Escherichia coli sthA, Soluble pyridine nucleotide transhydrogenase

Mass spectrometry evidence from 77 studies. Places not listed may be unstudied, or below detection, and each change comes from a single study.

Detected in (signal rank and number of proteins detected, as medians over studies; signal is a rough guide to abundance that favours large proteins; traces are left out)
cultured cells (Escherichia coli with Piromyces finnis) | #190 of 1600 (1 study)
bdelloplasts (Escherichia coli with Bdellovibrio bacteriovorus) | #210 of 670 (1 study)
cultured cells (Escherichia coli with Escherichia virus T7) | #440 of 2700 (1 study)
cultured cells | #390 of 1700 (63 studies, middle half 290 to 530)
cultured cells (Escherichia coli with Escherichia phage hildybeyeler) | #600 of 2400 (1 study)
adhered cells | #410 of 1000 (1 study)
biofilm | #580 of 2100 (2 studies, 200 to 960)

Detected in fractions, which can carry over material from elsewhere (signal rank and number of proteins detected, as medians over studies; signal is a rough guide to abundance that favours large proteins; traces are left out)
cultured cells, membrane vesicles, gradient fraction 8 | #160 of 2000 (1 study)
cultured cells, membrane vesicles | #150 of 1500 (1 study)
cultured cells, inclusion bodies | #140 of 1100 (1 study)
cultured cells, membrane vesicles, gradient fraction 10 | #160 of 1100 (1 study)
cultured cells, outer membrane | #110 of 400 (1 study)
cultured cells, insoluble fraction | #180 of 1100 (1 study)
cultured cells, membrane vesicles, gradient fraction 11 | #280 of 1900 (1 study)
cultured cells, membrane vesicles, gradient fraction 7 | #300 of 2000 (1 study)
cultured cells, membranes | #360 of 2000 (1 study)
cultured cells, soluble high molecular weight fraction | #360 of 1800 (1 study)
cultured cells, membrane vesicles, gradient fraction 6 | #390 of 2000 (1 study)
cultured cells, protein aggregates | #500 of 2400 (1 study)
cultured cells, membrane vesicles, gradient fraction 5 | #510 of 2000 (1 study)
cultured cells, membrane vesicles, gradient fraction 3 | #470 of 1600 (1 study)
cultured cells, membrane vesicles, gradient fraction 4 | #540 of 2000 (1 study)

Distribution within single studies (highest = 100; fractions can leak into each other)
fractions of cultured cells: membrane vesicles, gradient fraction 8 100, membrane vesicles 91, membrane vesicles, gradient fraction 10 69, membrane vesicles, gradient fraction 7 61, down to membrane vesicles, gradient fraction 5 36
fractions of cultured cells: Tris-soluble fraction 100, Tris/SDS-soluble fraction 27, Tris/Triton X-100-soluble fraction 23

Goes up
dnaKJ deletion vs wild type, in Escherichia coli MG1655 cells grown in LB: 1.9-fold (n=2)
dnaKJ and lon deletion vs wild type, in Escherichia coli MG1655 cells grown in LB: 2-fold (n=2)
ssrA deletion vs wild type, both with pMW118 vector, in Escherichia coli BW25113 cultures carrying the pMW118 vector: 2.2-fold (n=3)
aerobic vs anaerobic growth, wild type, in uropathogenic Escherichia coli CFT073 cells grown in MOPS glucose minimal medium: 3.9-fold (n=3)
aerobic vs anaerobic growth, wild type, in Escherichia coli K-12 MG1655 cells grown in MOPS glucose minimal medium: 3.3-fold (n=3)
relA spoT double mutant vs wild type, in Escherichia coli MG1655 cultures grown to mid-log phase: 1.6-fold (n=3)
exponential phase vs lag phase, in Escherichia coli K-12 DH5α cells grown in M9LB medium: 1.3-fold (n=3)
hfq deletion vs wild type, in Escherichia coli K-12 MG1655 cells grown in Gutnick minimal medium and nitrogen-starved for 24 h: 2.5-fold (n=3)
5x rnpA49 amplification vs rnpA49 parent, both at 30 C, in Escherichia coli K-12 MG1655 cultures: 1.3-fold (n=2)
0.45 mM glyphosate from start (chronic) vs vehicle control, in Escherichia coli K-12 MG1655 cultures in minimal medium: 2.5-fold (n=3)
0.95 mM glyphosate from start (chronic) vs vehicle control, in Escherichia coli K-12 MG1655 cultures in minimal medium: 4-fold (n=3)
0.95 mM glyphosate added at 4 h (acute) vs vehicle control, in Escherichia coli K-12 MG1655 cultures in minimal medium: 2.8-fold (n=3)
K4M* strain vs K4e parental strain, in engineered formatotrophic Escherichia coli K4 strains: 1.6-fold (n=3)
evolved K4Me1 vs K4e parental strain, in engineered formatotrophic Escherichia coli K4 strains: 1.6-fold (n=3)
evolved K4Me2 vs K4e parental strain, in engineered formatotrophic Escherichia coli K4 strains: 1.6-fold (n=3)
glucose plus casamino acids vs glucose only, strain LY177, in Escherichia coli cells grown in M9 minimal medium: 2.5-fold (n=3)
stationary phase (22 h) vs exponential phase (3 h), in Escherichia coli BLR(DE3) cells grown in Luria Bertani broth: 2.3-fold (n=5)
Resc4 expression vs natural metC expression, in soluble fraction of E. coli delta metC cells grown in minimal medium to stationary phase: 1.8-fold (n=3)

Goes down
L31 deletion vs wild type, in Escherichia coli K-12 MG1655 cells: 1.8-fold (n=3)
editing-deficient IleRS vs wild-type IleRS, both with clpB deletion and valine added, in Escherichia coli K-12 cells: 2.1-fold (n=4)
editing-deficient IleRS vs wild-type IleRS, both with clpB deletion and norvaline added, in Escherichia coli K-12 cells: 2.6-fold (n=4)
valine added vs no addition, editing-deficient IleRS with clpB deletion, in Escherichia coli K-12 cells: 1.7-fold (n=4)
90 min outgrowth vs stationary phase (0 min), in Escherichia coli K-12 cells growing in LB: 6.9-fold (n=2)
early stationary phase vs exponential phase, in Escherichia coli K-12 DH5α cells grown in M9LB medium: 1.6-fold (n=3)
sdsR deletion vs wild type, in Escherichia coli K-12 MG1655 cells grown in Gutnick minimal medium and nitrogen-starved for 24 h: 1.3-fold (n=3)
nitroxoline-resistant mutant M1 vs wild type, in Escherichia coli ATCC 25922 grown to early stationary phase in Mueller-Hinton broth: 2.2-fold (n=4)
nitroxoline-resistant mutant M7 vs wild type, in Escherichia coli ATCC 25922 grown to early stationary phase in Mueller-Hinton broth: 1.7-fold (n=4)
nitroxoline-resistant mutant M10 vs wild type, in Escherichia coli ATCC 25922 grown to early stationary phase in Mueller-Hinton broth: 1.7-fold (n=4)
lon E240K suppressor vs rnpA49 parent, both at 40 C, in Escherichia coli K-12 MG1655 cultures: 1.6-fold (n=2)
evolved K4Me1 vs K4e parental strain, during mevalonate production, in engineered formatotrophic Escherichia coli K4 strains carrying the mevalonate pathway plasmid: 1.8-fold (n=4)

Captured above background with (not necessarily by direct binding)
phosphohistidine analog probe pull-down vs methyl control probe pull-down, in photoaffinity probe streptavidin pull-downs from Escherichia coli K-12 lysate: 2.8-fold (n=3)

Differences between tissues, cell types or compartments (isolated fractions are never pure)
Tris/Triton X-100-soluble fraction vs Tris-soluble fraction, in Escherichia coli K-12 MG1655 cells grown in LB to early stationary phase: 2.8-fold lower (n=3)
Tris/SDS-soluble fraction vs Tris-soluble fraction, in Escherichia coli K-12 MG1655 cells grown in LB to early stationary phase: 3.2-fold lower (n=3)